## Arabidopsis thaliana At1g33610 (Leucine-rich repeat (LRR) family protein) [AT1G33610]

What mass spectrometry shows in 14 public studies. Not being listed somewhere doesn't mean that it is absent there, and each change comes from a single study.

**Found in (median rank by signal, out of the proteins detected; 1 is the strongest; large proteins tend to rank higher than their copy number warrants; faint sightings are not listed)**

* leaf epidermis (Arabidopsis thaliana with Fusarium graminearum) [#500 of 3600 (1 study)]
* leaf epidermis [#810 of 3700 (1 study)]
* whole plant [#2600 of 4600 (3 studies, 2500 to 2900)]
* rosette [#2900 of 4600 (2 studies, 2200 to 3500)]
* root [#4300 of 7100 (2 studies, 3700 to 4900)]

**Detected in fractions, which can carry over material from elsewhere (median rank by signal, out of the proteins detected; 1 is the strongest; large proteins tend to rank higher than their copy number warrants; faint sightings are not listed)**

* leaf apoplast, apoplastic fluid (Arabidopsis thaliana with Albugo candida) [#170 of 2000 (1 study)]
* leaf apoplast, apoplastic fluid [#180 of 1400 (2 studies, 120 to 240)]
* leaf apoplast, apoplastic fluid (Arabidopsis thaliana with Albugo laibachii) [#240 of 2000 (1 study)]
* rosette, apoplast [#230 of 820 (1 study)]

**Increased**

* pNHP1 line vs wild type [leaves of 28-day-old Arabidopsis thaliana plants]: 3-fold (n=3)
* pNHP2 line vs wild type [leaves of 28-day-old Arabidopsis thaliana plants]: 3.1-fold (n=3)
* cold acclimation vs non-acclimated [apoplastic cell wall-associated proteins extracted with CaCl2 from rosettes of Arabidopsis thaliana accession Col-0]: 1.6-fold (n=4)
* var1-1 mutant vs wild type, under cold stress at 12 °C [whole Arabidopsis thaliana plants]: 2.7-fold (n=3)

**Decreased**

* Cvi-0 vs Col-0, imbibed seeds, monosomal fraction [seeds of Arabidopsis thaliana accession Cvi-0 vs seeds of Arabidopsis thaliana accession Col-0]: 3.1-fold (n=3)